Title: Leucine-rich repeat and WD repeat-containing protein 1 (LRWD1), Mus musculus

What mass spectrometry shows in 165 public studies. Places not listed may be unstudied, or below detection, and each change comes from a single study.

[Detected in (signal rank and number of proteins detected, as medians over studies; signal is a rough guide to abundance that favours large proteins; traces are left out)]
CGR8 cells	rank 1000 of 6000 (1 study)
retinal progenitor cells	rank 1100 of 4700 (1 study)
spermatocytes	rank 1300 of 7000 (1 study)
blood progenitor cells	rank 1500 of 8300 (1 study)
spermatogonia	rank 1400 of 5900 (2 studies, 1200 to 1500)
gastruloids	rank 1300 of 5000 (1 study)
γδT17 cells	rank 1700 of 6100 (1 study)
pluripotent stem cells	rank 1900 of 7000 (1 study)
round spermatids	rank 1800 of 6100 (2 studies, 1500 to 2200)
fetal liver HSPCs	rank 1500 of 3800 (1 study)
embryonic stem cells	rank 1800 of 4900 (24 studies, middle half 1300 to 2000)
J774A.1 cells	rank 2000 of 5900 (1 study)
Hoxb8 progenitor cells	rank 1900 of 4800 (1 study)
immortalized bone marrow-derived macrophages	rank 2200 of 6300 (1 study)
Ba/F3 cells	rank 2000 of 4900 (3 studies, 1800 to 3200)
activated B cells	rank 2600 of 7800 (2 studies, 2500 to 2800)
CD8+ T cells	rank 2500 of 6700 (11 studies, middle half 2000 to 3000)
anterior presomitic mesoderm	rank 2700 of 7500 (1 study)
BMA3.1A7 cells	rank 2300 of 5500 (1 study)
somites	rank 2700 of 7500 (1 study)
fibroblasts	rank 2200 of 4800 (1 study)
mIMCD-3 cells	rank 2200 of 5100 (2 studies, 2200 to 2300)
preCFU-E bone marrow progenitors	rank 2100 of 4400 (1 study)
neuroblastoma tumor	rank 2900 of 8200 (2 studies, 2000 to 3800)
leukemia stem cells	rank 2500 of 6100 (2 studies, 2200 to 2800)
ML-1 cells	rank 2700 of 7000 (1 study)
testis	rank 2700 of 7200 (5 studies, 990 to 3100)
embryo	rank 2500 of 5700 (1 study)
Th17 cells	rank 1800 of 3100 (1 study)
bone marrow pro/pre-B cells	rank 2100 of 4200 (1 study)
head	rank 2500 of 5800 (1 study)
posterior presomitic mesoderm	rank 2900 of 7400 (1 study)
lung adenocarcinoma cells	rank 2500 of 5500 (1 study)
T cells	rank 2800 of 6800 (2 studies, 2700 to 2900)
B cells	rank 2800 of 6800 (2 studies, 2600 to 3000)
Pfa1 embryonic fibroblasts	rank 1800 of 2800 (1 study)
Neuro-2a cells	rank 2900 of 7200 (2 studies, 2100 to 3700)
AML cells	rank 2600 of 5600 (1 study)
cytotoxic T cells	rank 2800 of 6600 (5 studies, 2400 to 3200)
MEF cells	rank 2600 of 5100 (1 study)
naive CD4+ T cells	rank 2500 of 4500 (1 study)
bone marrow	rank 3200 of 7600 (2 studies, 3100 to 3300)
Pfa1 cells	rank 2300 of 4100 (1 study)
lymph node T cells	rank 3100 of 7000 (1 study)
preMegE bone marrow progenitors	rank 2400 of 4200 (1 study)
Th2 cells	rank 3200 of 7200 (2 studies, 2500 to 3900)
B16-F10 cells	rank 3200 of 7400 (1 study)
RAW264.7 cells	rank 2900 of 5700 (2 studies, 2100 to 3700)
lineage-negative bone marrow cells	rank 2400 of 4000 (1 study)
CD4+ T cells	rank 3200 of 7100 (5 studies, 2700 to 4000)
neural stem cells	rank 2400 of 4000 (3 studies, 1600 to 3100)
colon epithelial cells	rank 3000 of 6200 (2 studies, 2000 to 4000)
spleen B cells	rank 3000 of 5900 (2 studies, 2900 to 3100)
thymus	rank 3500 of 7900 (2 studies, 3400 to 3600)
kidney medullary cells	rank 2600 of 4200 (1 study)
Hepa 1-6 cells	rank 3500 of 7800 (1 study)
hematopoietic progenitor cells	rank 3300 of 6600 (1 study)
MH22a cells	rank 3400 of 6300 (1 study)
activated CD4+ T cells	rank 3000 of 4800 (1 study)
Hoxb8-derived neutrophils	rank 2700 of 3900 (1 study)
naive CD8+ T cells	rank 2900 of 4700 (2 studies, 2700 to 3200)
MutuDC cells	rank 3500 of 6400 (1 study)
hepatoma cells	rank 4100 of 8600 (1 study)
LM3 cells	rank 3300 of 5800 (1 study)
embryonic fibroblasts	rank 3700 of 6900 (10 studies, middle half 3300 to 4300)
E0771 cells	rank 3500 of 6000 (1 study)
embryo head	rank 3900 of 7400 (1 study)
immortalized macrophages	rank 3200 of 4900 (1 study)
spleen	rank 4200 of 8100 (5 studies, 3900 to 4400)
muscle stem cells	rank 3800 of 6900 (1 study)
BV-2 cells	rank 3700 of 6200 (3 studies, 2600 to 4200)
IMG microglial cells	rank 4100 of 7700 (2 studies, 3400 to 4800)
neocortex	rank 3400 of 5100 (1 study)
neural retina	rank 3600 of 5300 (1 study)
pancreatic epithelial cells	rank 3700 of 5400 (1 study)
ovary	rank 4600 of 7900 (1 study)
microglia	rank 4600 of 7200 (2 studies, 4500 to 4700)
bone marrow inflammatory monocytes	rank 4500 of 6700 (1 study)
intestinal epithelial cells	rank 4700 of 7300 (1 study)
bone marrow-derived macrophages	rank 5000 of 7800 (1 study)
NIH-3T3 cells	rank 4700 of 6800 (1 study)
glomerulus	rank 5000 of 7400 (2 studies, 4200 to 5800)
spinal cord macrophages	rank 5400 of 8400 (1 study)
retina	rank 5200 of 7700 (1 study)
subcutaneous adipose tissue	rank 5900 of 8700 (1 study)
visceral adipose tissue	rank 6000 of 8700 (1 study)

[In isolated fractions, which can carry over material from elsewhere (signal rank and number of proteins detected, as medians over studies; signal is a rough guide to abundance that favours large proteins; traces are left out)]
embryonic stem cells, mitotic chromosomes	rank 350 of 3100 (1 study)
embryonic stem cells, chromatin	rank 490 of 3400 (6 studies, 210 to 650)
embryonic stem cells, nuclear extract	rank 500 of 3200 (2 studies, 330 to 670)
pluripotent stem cells, chromatin	rank 700 of 5600 (1 study)
leptotene/zygotene spermatocytes, chromatin	rank 390 of 1700 (1 study)
embryonic stem cells, nucleus	rank 780 of 5400 (2 studies, 670 to 890)
pachytene/diplotene/diakinesis spermatocytes, chromatin	rank 540 of 2000 (1 study)
early differentiated embryonic stem cells, chromatin	rank 840 of 4200 (1 study)
epiblast stem cells, chromatin	rank 900 of 4000 (1 study)
C2C12 cells, nucleus	rank 1700 of 5800 (1 study)

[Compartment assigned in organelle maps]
nuclear chromatin	E14TG2a cells
chromatin	E14TG2a cells

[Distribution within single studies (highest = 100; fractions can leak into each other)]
fractions of neural stem cells: nucleus 100, whole 32, cytosol 16

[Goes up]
anti-IgM + anti-CD40 (40 h) vs naive, in B cells purified from lymph nodes of adult C57BL/6 mice: 1.5× (n=3)
CD3/CD28 stimulation for 48 h vs not stimulated, Foxk1 knockout, in CD8+ T cells from wild-type mice: 1.7× (n=4)
wild-type C. rodentium-attached cells (6 dpi) vs uninfected, in EpCAM+ colonic epithelial cells sorted from distal colon of C57BL/6 mice: 1.3× (n=3)
CRM12 C. rodentium-attached cells (6 dpi) vs uninfected, in EpCAM+ colonic epithelial cells sorted from distal colon of C57BL/6 mice: 1.4× (n=3)
Beng50 vs untreated, wild-type cells, in cultured mouse cells with wild-type ZNG1: 1.5× (n=4)
CYLD-deficient vs wild-type, day 4 of reprogramming, in mouse embryonic fibroblasts and early iPSC colonies during reprogramming with Yamanaka factors: 2.2× (n=3)
day 3 vs day 0 of reprogramming, CYLD-deficient, in mouse embryonic fibroblasts and early iPSC colonies during reprogramming with Yamanaka factors: 1.7× (n=3)
LPS (24 h) vs untreated, in MARCKS knockout cells, in immortalized mouse macrophages with CRISPR MARCKS knockout: 1.9× (n=3)
wild-type Citrobacter rodentium infection vs uninfected, in intestinal epithelial cells isolated from the colon of mice: 1.3× (n=2)
24 h activation with anti-CD3/CD28 vs resting, young mice, in naive CD4+ T cells purified from spleens of mice: 2.3× (n=3)
cerulein-induced acute pancreatitis vs sham, in pancreas of mice: 1.9× (n=6)

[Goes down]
rapamycin vs no rapamycin, both with anti-IgM + anti-CD40 + IL-4, in primary B cells from mouse lymph nodes, activated in culture: 1.8× (n=3)
Compound 27 Elovl1 inhibitor (7 days) vs vehicle, in membrane fraction of bone marrow cells from INR leukemic mice co-cultured with bone marrow endothelial cells: 1.6× (n=3)
C. rodentium-attached vs non-attached cells, wild-type infection at 6 dpi, in EpCAM+ colonic epithelial cells sorted from distal colon of C57BL/6 mice: 1.4× (n=3)
ZNG1 mutant vs wild type, both with Beng50, in cultured mouse cells with mutant ZNG1 vs cultured mouse cells with wild-type ZNG1: 1.6× (n=4)
6-AN/Cys@ZIF-8 (24 h) vs untreated, in mouse Hepa1-6 hepatoma cells: 1.6× (n=4)
ERK inhibitor (24 h) vs DMSO, in primary myoblasts isolated from mouse gastrocnemius muscle and expanded in culture: 8.8× (n=3)
dietary restriction vs ad libitum feeding, in small intestinal crypts of young mice: 3.6× (n=4)
zygotene vs leptotene spermatocytes, in sorted male germ cells from mouse testis: 1.9× (n=3)
4 weeks vs 1 week of age, in spleen of C57BL/6J mice: 2.3× (n=10)
8 weeks vs 4 weeks of age, in spleen of C57BL/6J mice: 1.6× (n=10)

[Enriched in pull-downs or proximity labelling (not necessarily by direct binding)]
CBX1 reader-BASU pull-down vs nuclear BASU alone, in streptavidin pull-downs of nuclear lysates from mouse embryonic stem cells expressing BASU-tagged constructs: 7.5× (n=4)
CBX7 reader-BASU pull-down vs nuclear BASU alone, in streptavidin pull-downs of nuclear lysates from mouse embryonic stem cells expressing BASU-tagged constructs: 2.9× (n=4)
CBX7-TAF3 dual reader-BASU pull-down vs nuclear BASU alone, in streptavidin pull-downs of nuclear lysates from mouse embryonic stem cells expressing BASU-tagged constructs: 2.3× (n=4)
MBD1 MBD reader-BASU pull-down vs nuclear BASU alone, in streptavidin pull-downs of nuclear lysates from mouse embryonic stem cells expressing BASU-tagged constructs: 4.8× (n=4)
flow-sorted mitotic chromosomes vs mitotic lysate pellet, in mitotic lysate pellet of metaphase-arrested mouse E14Tg2a embryonic stem cells: 5.1× (n=3)
H3K9me3-targeted ProtA-Turbo vs IgG-targeted control, in Suv39h wild-type cells, in streptavidin pull-downs after antibody-targeted ProtA-Turbo biotinylation in mouse embryonic stem cells: 4× (n=2)
H3K9me3-targeted ProtA-Turbo vs IgG-targeted control, in Suv39h1/2 double knockout cells, in streptavidin pull-downs after antibody-targeted ProtA-Turbo biotinylation in mouse embryonic stem cells: 2.8× (n=3)
TRF2 ChIP vs IgG ChIP, in ChIP pull-downs of crosslinked chromatin from mouse R1E embryonic stem cells: 2.4× (n=4)

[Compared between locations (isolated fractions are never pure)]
nuclear extract vs cytosolic fraction, in fractions of E14 mouse embryonic stem cells: quantified only in Nuclear extract (n=2)
nucleus vs whole cell input, in mouse neural stem cells: 3.1× higher (n=4)
nucleus vs cytosol, in mouse neural stem cells: 6.2× higher (n=4)